# SPC29, Spindle pole component 29, Saccharomyces cerevisiae

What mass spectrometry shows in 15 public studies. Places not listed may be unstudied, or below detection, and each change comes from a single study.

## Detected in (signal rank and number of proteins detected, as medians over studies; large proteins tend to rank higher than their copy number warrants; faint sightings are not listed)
  cultured cells  rank 2300 of 3500 (7 studies, 1500 to 2800)

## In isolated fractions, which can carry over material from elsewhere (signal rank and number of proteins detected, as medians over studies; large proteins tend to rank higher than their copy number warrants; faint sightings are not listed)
  cultured cells, chromatin  rank 930 of 4600 (1 study)
  cultured cells, 6,000 g pellet  rank 950 of 4000 (1 study)

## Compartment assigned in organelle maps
  nuclear envelope  yeast cells

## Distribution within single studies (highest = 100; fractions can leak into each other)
  fractions of cultured cells: 6,000 g pellet 100, 3,000 g pellet 26, 24,000 g pellet 21, 12,000 g pellet 20, down to 1,000 g pellet 11

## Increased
  2 h recovery vs YPE growth, wild type — Saccharomyces cerevisiae cells — 2.2-fold (n=3)
  10 h vs 0 h in sporulation medium — diploid SK1 budding yeast cells — 1.5-fold (n=3)

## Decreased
  Zeocin vs untreated, in wild-type cells — chromatin fraction of alpha-factor G1-arrested Saccharomyces cerevisiae cells — 1.5-fold (n=3)

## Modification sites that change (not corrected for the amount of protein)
  S183 phosphorylation (P33419): rapamycin for 1 h vs untreated, in npr1 deletion cells — Saccharomyces cerevisiae cells grown in synthetic dextrose complete medium — 2.1-fold higher (n=3)
  S187 phosphorylation (P33419): nocodazole mitotic arrest (90 min) vs early S-phase (30 min) after release from G1 — W303 Saccharomyces cerevisiae cells synchronized in G1 with alpha factor and released — 2-fold higher (n=3)
  S187 phosphorylation (P33419): starvation vs exponential growth — Saccharomyces cerevisiae BY4741 cells — 14-fold lower (n=2)
  S189 phosphorylation (P33419): starvation vs exponential growth — Saccharomyces cerevisiae BY4741 cells — 2.5-fold higher (n=2)
  S4 phosphorylation (P33419): nitrogen starvation vs exponential growth, wild type — Saccharomyces cerevisiae wild-type cells grown in synthetic dextrose complete medium — 1.5-fold lower (n=6)
  S59 phosphorylation (P33419): heat shock vs exponential growth, both untreated — Saccharomyces cerevisiae cells grown in SD medium — 2.2-fold higher (n=3)
  S59 phosphorylation (P33419): starvation vs exponential growth — Saccharomyces cerevisiae BY4741 cells — 4.9-fold lower (n=2)
  S65 phosphorylation (P33419): heat shock vs exponential growth, both untreated — Saccharomyces cerevisiae cells grown in SD medium — 2.4-fold higher (n=3)
  T18 phosphorylation (P33419): starvation vs exponential growth — Saccharomyces cerevisiae BY4741 cells — 4.6-fold lower (n=2)
  T240 phosphorylation (P33419): nocodazole mitotic arrest (90 min) vs early S-phase (30 min) after release from G1 — W303 Saccharomyces cerevisiae cells synchronized in G1 with alpha factor and released — 1.9-fold higher (n=3)
  T240 phosphorylation (P33419): starvation vs exponential growth — Saccharomyces cerevisiae BY4741 cells — 6.5-fold lower (n=2)
  T42 phosphorylation (P33419): starvation vs exponential growth — Saccharomyces cerevisiae BY4741 cells — 11-fold lower (n=2)